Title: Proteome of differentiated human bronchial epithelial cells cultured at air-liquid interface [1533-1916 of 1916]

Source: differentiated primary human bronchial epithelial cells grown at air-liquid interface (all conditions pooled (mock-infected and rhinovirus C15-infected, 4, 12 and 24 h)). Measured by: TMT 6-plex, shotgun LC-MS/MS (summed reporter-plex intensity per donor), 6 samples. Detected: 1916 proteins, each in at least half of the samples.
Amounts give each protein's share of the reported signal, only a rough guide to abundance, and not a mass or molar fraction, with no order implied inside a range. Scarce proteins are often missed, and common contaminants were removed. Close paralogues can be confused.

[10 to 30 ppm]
ACO1
ACOT9
ADD3
AFDN
AIMP2
AKR1B10
ALDH16A1
ALDH1A3
AP2S1
AP3M1/AP3M2
ASL
ATAD1
ATL3
ATP13A1
BAIAP2L1
BRK1
BROX
BSG
BTF3L4
BUD31
BZW1
CAB39
CARHSP1
CCDC187
CCDC40
CCDC47
CDC37
CELF1
CEP131
CEP290
CFAP210
CFAP36
CFAP57
CHD4/CHD5
CHTOP
CIBAR2
CNP
CNPY2
COPS5
COQ9
COX7A2L
CRABP2
CSRP1
CST3
CSTF2/CSTF2T
CUL4A/CUL4B
CYP4B1
CYP4X1
DAD1
DBT
DCDC2B
DCTN3
DDX19B/DDX19A
DDX42
DHRS4/DHRS4L1
DHX30
DIABLO
DNAH11
DNM1L
DPY30
DYNC1LI1
EEF1E1
EIF1AX/EIF1AY
EIF3J
EIF5
ENKUR
ENY2
EPS8L1
ERICH5
ESYT2
EXOC1
FAM114A1
FAM3C
FBLL1
FMR1
FSCN1
FUCA2
GAPVD1
GCDH
GFPT1/GFPT2
GFUS
GLG1
GMFB
GMPS
GNL1
GPX2
H1-1
H2BC26
HCFC1
HDHD2
HMGN4
HSD17B11
IDE
IDH3B
IDNK
IFT20
IFT88
IGF2BP2
IRGQ
ISYNA1
KLK11
KPNA6/KPNA5/KPNA1
LRRC45
LRRFIP1
LSM8
LSS
MAN2B1
MAN2B2
MARCKSL1
MGST3
MISP
MIX23
MLF2
MMUT
MPI
MRPL41
MRPL44
MRPS34
MTA2
MTDH
MUC1
MX1/MX2
MYCBP
MYG1
NCBP1
NDUFA12
NDUFB5
NIPSNAP1
NOMO2/NOMO1/NOMO3
NPHP4
NSDHL
NT5DC1
NUBPL
NUCB1
NUP205
PCM1
PCNP
PDHX
PEA15
PEPD
PEX11B
PGM2L1
PGRMC2
PIN1
PKP1
PLAA
PLP2
PML
PNPT1
PPIL3
PPIL6
PPP1R2/PPP1R2B
PPP3CA
PRDX4
PRPF40A
PRPF6
PRXL2A
PTBP3
PTPN6
PXN
PYCR3
RAB13
RAB18
RAD23A
RALA/RALB
RAVER1
RBM12
RDH10
RDH14
RDX
RHOC
RNPS1
RPA2
RPIA
RPL36A
RPS6KA3
RSU1
S100A9
SAXO4
SCAMP4
SCRIB
SEC11A
SEC24C
SEC61B
SF3B4
SLC25A22/SLC25A18
SLC44A1
SLC44A2
SLFN5/SLFN11
SLK
SMARCA5
SMC1A
SMU1
SNAP23
SNRPB2
SNRPC
SNX12
SPAG1
SPTBN2
SRR
SRRM1
STAT6
STK33
STRAP
SUN1
SWAP70
SYNJ2BP
SYTL1
TAPBP
TIAL1/TIA1
TIMM8A
TJP3
TMEM43
TOP2A/TOP2B
TP53BP1
TP53I11
TPR
TRAPPC3
TSG101
TTC21B
TUBA1C
UBE2K
UBR4
UBXN6
UMPS
USP7
VAMP8
VTA1
WDR35
ZC3H15
ZYX

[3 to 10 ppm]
ABCE1
ABLIM1
ADIRF
AP1M2
ARL8A
ASMTL
ATP6V1B2
BCAM
BCAS1
C19orf53
CCDC6
CCDC88C
CHMP2B
CLIP1
CLPX
CORO1C
CPSF7
CPT1A
CTBP2
CTSS
DENR
DHCR7
DHODH
DNAJB11
DNASE2
DUOX1
DUT
EEA1
EIF2A
EIF2AK2
EIF3K
EIF4G2
EMD
ERO1A
EVPL
EXOC5
FAM98C
FDFT1
FHL2
FUBP3
GALNS
GAS2L2
GIPC1
GLYR1
GORASP2
H6PD
HDGFL2
HLA-A
HMGA2
HNRNPLL
HUWE1
IDH3G
IFT70A/IFT70B
IFT74
KDM1A
KIF7
LARP1
LIPA
LYPLA2
MDK
MGMT
MRPL1
MRPL11
MRPL58
MRPS23
MTREX
MUC4
MYO1C
NCALD
NDRG3
NEBL
NIF3L1
NIT1
NPTN
NSUN2
NUDT19
NUP50
PCK2
PCP4L1
PDCD5
PFDN6
PIGT
PLD3
POLR2B
POLR2E
PPIG
PPP2CB
PPP5C
PTPN11
PYM1
QNG1
RBMXL1
REEP6
RIBC2
RPS6KA4/RPS6KA5
SAE1
SCLY
SCRN1
SEC63
SF3A2
SHTN1
SIRT5
SMARCD2/SMARCD3/SMARCD1
SNRPF
SNW1
SON
SPCS2
SRPRA
SRRM2
STAU1
STIM1
STK39
SUPT16H
TBL1XR1/TBL1Y/TBL1X
TCEA1
TCERG1
TCOF1
TIMM44
TMC4
TMX1
TOLLIP
TRIR
TTC1
TTC38
UACA
UBA52
UFD1
UNC119B/UNC119
UROD
USP9X
VWA3B
WDR77
XPO7
YES1/FYN
ZNF638

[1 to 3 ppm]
ARMC3
CFAP58
CWC15
DDX3Y
FN3K
GGA1
HDGFL3
IFI30
MYO1A
NAGK
NDUFA7
NECAP2
NT5C2
RBM10
SERPINB9
SMC3
SRP68
U2SURP